# Mus musculus Dnaja2 (DnaJ homolog subfamily A member 2) [Q9QYJ0] (entries 1 to 241 of 482)

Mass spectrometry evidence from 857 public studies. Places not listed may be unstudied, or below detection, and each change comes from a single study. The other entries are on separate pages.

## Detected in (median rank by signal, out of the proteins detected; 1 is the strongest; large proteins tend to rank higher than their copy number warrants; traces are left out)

germinal vesicle oocytes: #140 of 3800 (2 studies, 97 to 190)
B16-F10 cells: #260 of 7400 (1 study)
full-grown oocytes: #180 of 3200 (2 studies, 140 to 210)
colon epithelium (Mus musculus with Citrobacter rodentium): #250 of 6300 (1 study)
spermatocytes: #300 of 7000 (1 study)
mini-oocytes: #340 of 6000 (1 study)
8-cell embryo: #190 of 1900 (4 studies, 150 to 780)
spermatogonia: #350 of 5900 (2 studies, 280 to 420)
1-cell embryo: #200 of 2000 (2 studies, 180 to 230)
2-cell embryo: #200 of 1800 (2 studies, 180 to 210)
embryo head: #400 of 7400 (1 study)
metaphase II oocytes: #200 of 1600 (1 study)
4-cell embryo: #200 of 1700 (4 studies, 170 to 770)
Th2 cells: #420 of 7200 (2 studies, 300 to 540)
oocytes: #230 of 2000 (8 studies, middle half 210 to 260)
MEF cells: #370 of 5100 (1 study)
lung fibroblasts: #440 of 7100 (1 study)
round spermatids: #410 of 6100 (2 studies, 380 to 440)
somites: #480 of 7500 (1 study)
J774A.1 cells: #310 of 3200 (2 studies, 100 to 520)
posterior presomitic mesoderm: #480 of 7400 (1 study)
tenocytes: #440 of 6200 (1 study)
morula: #280 of 2400 (4 studies, 240 to 840)
anterior presomitic mesoderm: #500 of 7500 (1 study)
colon epithelial cells: #390 of 4700 (5 studies, 220 to 800)
BMA3.1A7 cells: #430 of 5500 (1 study)
J774A.1 cells (Mus musculus with Mycobacterium smegmatis): #120 of 430 (1 study)
ML-1 cells: #500 of 7000 (1 study)
MPC3 cells: #300 of 2500 (1 study)
CLU177 cells: #390 of 4100 (1 study)
embryo: #450 of 5400 (2 studies, 300 to 600)
hematopoietic progenitor cells: #510 of 6600 (1 study)
B cells: #490 of 6000 (3 studies, 450 to 1000)
Hoxb8 progenitor cells: #440 of 4800 (1 study)
CGR8 cells: #500 of 6000 (1 study)
oocytes and preimplantation embryos: #330 of 2600 (1 study)
pancreatic epithelial cells: #480 of 5400 (1 study)
C2C12 cells: #510 of 6100 (2 studies, 260 to 760)
retinal progenitor cells: #450 of 4700 (1 study)
C2C12 myoblasts: #270 of 1700 (1 study)
forebrain excitatory neurons: #460 of 4700 (1 study)
activated B cells: #600 of 7800 (2 studies, 580 to 620)
testis: #510 of 5500 (8 studies, middle half 440 to 630)
NSC-34 cells: #550 of 6300 (1 study)
embryonic cerebral cortex: #550 of 6200 (2 studies, 350 to 760)
prefrontal cortex: #500 of 5100 (3 studies, 480 to 1300)
preCFU-E bone marrow progenitors: #470 of 4400 (1 study)
bone marrow inflammatory monocytes: #580 of 6700 (1 study)
fetal liver HSPCs: #440 of 3800 (1 study)
visceral adipose tissue: #570 of 6300 (2 studies, 330 to 810)
pluripotent stem cells: #600 of 7000 (1 study)
head: #550 of 5800 (1 study)
CD4+ T cells: #570 of 6100 (9 studies, middle half 420 to 780)
primary myoblasts: #520 of 5000 (2 studies, 420 to 620)
small intestine: #580 of 6000 (2 studies, 330 to 830)
Ba/F3 cells: #540 of 4900 (3 studies, 360 to 940)
large intestine: #660 of 7300 (1 study)
naive CD8+ T cells: #540 of 4700 (2 studies, 500 to 570)
blood progenitor cells: #710 of 8300 (1 study)
liver sinusoidal endothelial cells: #640 of 6500 (1 study)
cytotoxic T cells: #650 of 6600 (5 studies, 620 to 700)
T cells: #570 of 5100 (4 studies, 400 to 1000)
preMegE bone marrow progenitors: #520 of 4200 (1 study)
CD8+ T cells: #660 of 6500 (15 studies, middle half 500 to 680)
left ventricle: #570 of 4700 (6 studies, 490 to 810)
subcutaneous adipose tissue: #660 of 6200 (2 studies, 490 to 820)
blastocyst: #540 of 4200 (5 studies, 360 to 2400)
activated splenocytes: #600 of 5000 (1 study)
KPK cells: #520 of 3700 (1 study)
muscle: #500 of 3500 (3 studies, 350 to 570)
embryonic stem cells: #600 of 4900 (26 studies, middle half 500 to 670)
lymph node T cells: #720 of 7000 (1 study)
activated T cells: #410 of 2300 (1 study)
right ventricle: #600 of 4800 (4 studies, 520 to 740)
intestinal epithelial cells: #740 of 7300 (1 study)
cortical neurons: #610 of 4900 (9 studies, middle half 570 to 830)
RIL-175 cells: #380 of 1900 (1 study)
C2C12 myotubes: #530 of 3700 (4 studies, 410 to 1000)
T-cell blasts: #570 of 4100 (1 study)
Pfa1 embryonic fibroblasts: #390 of 1900 (1 study)
embryonic fibroblasts: #620 of 4800 (26 studies, middle half 480 to 810)
left atrium: #650 of 5300 (2 studies, 600 to 690)
IMG microglial cells: #780 of 7700 (2 studies, 590 to 980)
MII oocytes: #550 of 3800 (4 studies, 170 to 860)
neocortex: #640 of 5100 (1 study)
neural retina: #710 of 6200 (2 studies, 570 to 850)
pancreatic cancer organoids: #640 of 5100 (1 study)
neural stem cells: #540 of 3600 (4 studies, 360 to 960)
right atrium: #670 of 5500 (2 studies, 600 to 740)
BV-2 cells: #710 of 6000 (5 studies, 520 to 890)
fibroblasts: #730 of 6400 (2 studies, 440 to 1000)
gonadal adipose tissue: #730 of 6400 (1 study)
naive CD4+ T cells: #540 of 3500 (4 studies, 460 to 560)
diaphragm: #720 of 6100 (1 study)
MutuDC cells: #740 of 6400 (1 study)
LLC cells: #680 of 5500 (1 study)
thoracic aorta: #820 of 7900 (1 study)
pancreatic cancer cells: #780 of 7100 (1 study)
kidney medullary cells: #610 of 4200 (1 study)
mIMCD-3 cells: #670 of 5100 (2 studies, 440 to 900)
γδT17 cells: #740 of 6100 (1 study)
cardiac outflow tract: #750 of 6200 (1 study)
primary neurons: #680 of 5000 (2 studies, 520 to 840)
cortical astrocytes: #600 of 3900 (2 studies, 330 to 870)
RAW264.7 cells: #680 of 4900 (5 studies, 570 to 960)
spinal cord neural stem cells: #710 of 5400 (1 study)
spleen B cells: #750 of 5900 (2 studies, 610 to 900)
cerebellum: #660 of 4500 (10 studies, middle half 580 to 1000)
renal proximal tubule cells: #440 of 2000 (1 study)
intestinal organoids: #670 of 4600 (3 studies, 640 to 1200)
cortical neurons (Mus musculus with West Nile virus): #700 of 4800 (1 study)
proximal colon: #780 of 5900 (1 study)
leukemia stem cells: #780 of 6100 (2 studies, 440 to 1100)
late 2-cell embryo: #730 of 5200 (2 studies, 710 to 750)
intestine: #790 of 6000 (4 studies, 700 to 1300)
distal colon: #790 of 6000 (1 study)
LSK hematopoietic stem and progenitor cells: #410 of 1500 (1 study)
lineage-negative bone marrow cells: #660 of 4000 (1 study)
pre-B cells: #580 of 3000 (2 studies, 420 to 740)
hematopoietic stem cells: #740 of 4900 (2 studies, 660 to 810)
neural progenitor cells: #510 of 2400 (3 studies, 340 to 660)
striatum: #720 of 4700 (11 studies, middle half 620 to 910)
NIH-3T3 cells: #720 of 4600 (8 studies, middle half 610 to 800)
late 1-cell embryo: #770 of 5200 (2 studies, 730 to 810)
stomach: #930 of 7700 (3 studies, 810 to 1000)
neuroblastoma tumor: #970 of 8200 (2 studies, 620 to 1300)
Hoxb8-derived neutrophils: #670 of 3900 (1 study)
cortico-hippocampal neurons: #660 of 3800 (1 study)
Neuro-2a cells: #780 of 5200 (4 studies, 460 to 870)
CT26 cells: #500 of 2100 (1 study)
heart left ventricle: #580 of 2900 (7 studies, 490 to 730)
heart: #640 of 3400 (35 studies, middle half 510 to 780)
brain: #720 of 4400 (46 studies, middle half 610 to 870)
extensor digitorum longus muscle: #640 of 3400 (2 studies, 630 to 640)
muscle satellite cells: #570 of 2700 (1 study)
marginal zone B cells: #770 of 4900 (1 study)
quadriceps muscle: #700 of 4000 (3 studies, 620 to 1400)
Hoxb8-FL cells: #560 of 2600 (1 study)
splenic marginal zone B cells: #770 of 4900 (1 study)
pericytes: #780 of 5000 (1 study)
bEnd.3 cells: #810 of 5300 (2 studies, 660 to 960)
thymus: #990 of 7800 (3 studies, 640 to 1700)
bone marrow-derived macrophages: #800 of 5100 (11 studies, middle half 750 to 1000)
cultured hippocampal neurons: #740 of 4400 (1 study)
skeletal muscle: #640 of 3200 (16 studies, middle half 540 to 810)
soleus muscle: #670 of 3500 (8 studies, middle half 620 to 1100)
corpus callosum: #820 of 5100 (2 studies, 640 to 990)
mammary tumor cells: #600 of 2800 (2 studies, 520 to 680)
lung adenocarcinoma cells: #860 of 5500 (1 study)
podocytes: #850 of 5500 (2 studies, 830 to 880)
LM3 cells: #880 of 5800 (1 study)
KP-1 cells: #700 of 3600 (1 study)
RAW264.7 cells (Mus musculus with Streptococcus suis): #620 of 2800 (1 study)
gastric epithelial cells: #770 of 4400 (1 study)
forearm bone: #930 of 6400 (1 study)
Renca cells: #360 of 920 (1 study)
Purkinje cells: #600 of 2600 (1 study)
small cell lung cancer cells: #890 of 5700 (1 study)
femur: #930 of 6200 (1 study)
blood basophils: #720 of 3700 (1 study)
spleen T cells: #690 of 3300 (1 study)
Paneth cells: #810 of 4600 (1 study)
small intestine epithelium: #780 of 4200 (2 studies, 660 to 890)
ovary: #1000 of 6900 (2 studies, 990 to 1000)
skeletal muscle fibers: #490 of 1700 (2 studies, 420 to 560)
reticulocytes: #540 of 2000 (1 study)
mixed forebrain culture: #700 of 3300 (1 study)
natural killer cells: #820 of 4600 (2 studies, 720 to 920)
gastrocnemius muscle: #670 of 3100 (6 studies, 390 to 990)
AML cells: #910 of 5600 (1 study)
Paneth cells (Mus musculus with Salmonella enterica): #820 of 4600 (1 study)
gastruloids: #860 of 5000 (1 study)
gonadal white adipocytes: #1100 of 7600 (1 study)
Pfa1 cells: #780 of 4100 (1 study)
immortalized bone marrow-derived macrophages: #820 of 4400 (5 studies, 580 to 1100)
cerebral cortex: #830 of 4500 (15 studies, middle half 740 to 1100)
hippocampus: #790 of 4100 (43 studies, middle half 650 to 930)
sublingual gland: #780 of 3900 (1 study)
splenic CD4+ T cells: #520 of 1700 (1 study)
olfactory bulb: #760 of 3600 (3 studies, 610 to 770)
dentate gyrus granule cell layer: #770 of 3700 (1 study)
Th17 cells: #860 of 4600 (2 studies, 790 to 930)
bone marrow pro/pre-B cells: #830 of 4200 (1 study)
retina: #860 of 4500 (12 studies, middle half 610 to 960)
cancer-associated fibroblasts: #950 of 5500 (1 study)
thalamus: #930 of 5200 (2 studies, 920 to 940)
pelvis: #1000 of 6100 (1 study)
cortical cultures (Mus musculus with Human alphaherpesvirus 1): #830 of 4100 (1 study)
mast cells: #1100 of 6600 (1 study)
dorsal root ganglion: #1200 of 7900 (3 studies, 410 to 1500)
Hepa 1-6 cells: #1000 of 6100 (2 studies, 600 to 1400)
jejunum: #970 of 5400 (3 studies, 580 to 1800)
NCU10K cells: #790 of 3600 (1 study)
hippocampal CA pyramidal cell layer: #810 of 3800 (1 study)
pancreatic islets: #1000 of 5700 (6 studies, 630 to 2400)
cecum: #860 of 4200 (1 study)
ileum: #820 of 3800 (2 studies, 810 to 840)
submandibular gland: #830 of 3900 (1 study)
skin fibroblasts: #980 of 5400 (1 study)
muscle stem cells: #1000 of 5900 (2 studies, 370 to 1700)
hypothalamus: #850 of 3900 (9 studies, middle half 640 to 930)
cultured microglia: #1100 of 7000 (1 study)
E0771 cells: #1100 of 6000 (1 study)
AML12 cells: #870 of 4100 (3 studies, 790 to 940)
kidney: #980 of 5100 (26 studies, middle half 900 to 1100)
frontal cortex: #900 of 4200 (3 studies, 560 to 1500)
cardiomyocytes: #590 of 1800 (3 studies, 560 to 600)
lung: #1000 of 5000 (21 studies, middle half 850 to 1300)
N9 microglia: #1100 of 6300 (1 study)
ventral tegmental area: #810 of 3200 (1 study)
paw skin: #1200 of 6900 (2 studies, 1100 to 1300)
epididymal white adipose tissue: #1000 of 4800 (5 studies, 570 to 1100)
aortic arch: #590 of 1700 (1 study)
saliva: #760 of 2700 (1 study)
lens: #800 of 3100 (2 studies, 500 to 1100)
colon (Mus musculus with Citrobacter rodentium): #1000 of 4700 (1 study)
bone marrow: #970 of 4400 (4 studies, 630 to 1100)
B16 cells: #1100 of 5600 (1 study)
microglia: #1100 of 5600 (10 studies, middle half 950 to 1600)
motor cortex: #670 of 2100 (1 study)
triceps brachii muscle: #660 of 2000 (1 study)
kidney glomerulus: #1400 of 8800 (1 study)
subcutaneous white adipose tissue: #1200 of 6100 (3 studies, 830 to 2600)
cortical cultures: #960 of 4200 (1 study)
spleen: #1200 of 6300 (12 studies, middle half 690 to 1200)
liver: #1000 of 4800 (91 studies, middle half 800 to 1200)
preosteoclasts: #1100 of 5600 (1 study)
pancreas: #1200 of 7000 (3 studies, 900 to 1300)
reprogrammed hepatocytes: #930 of 3800 (1 study)
pulmonary artery smooth muscle cells: #710 of 2200 (1 study)
macrophages: #1100 of 5500 (2 studies, 1000 to 1200)
Y1 cells: #890 of 3400 (1 study)
calvarial osteoblasts: #1100 of 4800 (1 study)
hippocampal neurons: #1300 of 7300 (2 studies, 1200 to 1400)
lymph node fibroblastic reticular cells: #810 of 2800 (1 study)
mesangial cells: #910 of 3500 (1 study)
glomerulus: #1000 of 4200 (5 studies, 560 to 3100)
sciatic nerve: #1200 of 5500 (6 studies, 790 to 1600)
calvaria: #1100 of 4600 (1 study)
colon: #920 of 3300 (12 studies, middle half 830 to 1100)
iKras PDAC cells: #1100 of 5100 (1 study)